**Anxa9 (Annexin A9) in Mus musculus**

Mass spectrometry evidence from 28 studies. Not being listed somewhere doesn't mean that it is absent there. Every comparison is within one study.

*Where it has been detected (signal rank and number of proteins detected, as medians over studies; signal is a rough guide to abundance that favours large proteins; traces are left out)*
- tear fluid | #630 of 1300 (2 studies, 610 to 650)
- saliva | #1200 of 2700 (1 study)
- paw skin | #2500 of 6900 (2 studies)
- ovary | #2700 of 5900 (1 study)
- back skin | #2200 of 3600 (1 study)
- lung | #3000 of 6000 (10 studies, middle half 1900 to 3400)
- gonadal adipose tissue | #3200 of 6400 (1 study)
- right atrium | #3000 of 5500 (1 study)
- pancreas | #3700 of 7900 (1 study)
- left atrium | #3100 of 5500 (1 study)
- stomach | #3700 of 7700 (3 studies, 2900 to 5100)
- visceral adipose tissue | #4200 of 8700 (1 study)

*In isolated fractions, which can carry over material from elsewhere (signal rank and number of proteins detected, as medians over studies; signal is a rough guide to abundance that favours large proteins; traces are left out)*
- lung, nuclear extract | #2200 of 7400 (1 study)

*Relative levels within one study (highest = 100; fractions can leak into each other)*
- stomach 100, lung 51, gonadal adipose tissue 39
- paw skin 100
- fractions of 4T1 cells: small extracellular vesicles 100, 2800 g pellet 57, large extracellular vesicles 54, motile vesicles 9

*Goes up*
- 4 weeks vs 1 week of age [kidney of C57BL/6J mice]: 2x (n=10)
- Pkd1nl/nl vs wild type [extracted fraction of kidneys from mice]: quantified only in Pkd1 nl/nl (n=4)
- liver-specific Uox knockout vs control [kidney of mice with hepatocyte-specific Uox deletion and control mice]: 2.5x (n=6)
- hepatocyte Tsc1 knockout vs wild type [livers of adult female mice after 24 h fasting]: 1.4x (n=4)

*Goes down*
- wild-type Citrobacter rodentium infection vs uninfected [intestinal epithelial cells isolated from the colon of mice]: 1.8x (n=2)
- bleomycin vs saline, in Vcan heterozygous mice [lung tissue of mice]: 3.6x (n=3)
- imiquimod with vehicle gel vs vehicle gel only [back skin of adult mice]: 1.8x (n=6)
- corneal abrasion (18 h) vs basal, in Pax6+/+ mice [tears of adult female mice]: 4.3x (n=5)
- corneal abrasion (18 h) vs basal, in Pax6+/- mutant mice [tears of adult female mice]: 2.3x (n=5)
- corneal abrasion (18 h) vs basal, in Pax6+/+ mice [tears of adult male mice]: 2.2x (n=5)

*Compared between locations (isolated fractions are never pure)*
- MoVes vs small EVs [extracellular vesicles from mouse 4T1 breast cancer cells]: 10x lower (n=3)
- MoVes vs large EVs [extracellular vesicles from mouse 4T1 breast cancer cells]: 7x lower (n=3)
- kidney vs liver, ZT4 [Mus musculus nuclear extract]: quantified only in Kidney ZT4 (n=3)
- left atrium vs left ventricle [heart tissue of mice]: quantified only in left atrium (n=3)
- right atrium vs right ventricle [heart tissue of mice]: quantified only in right atrium (n=3)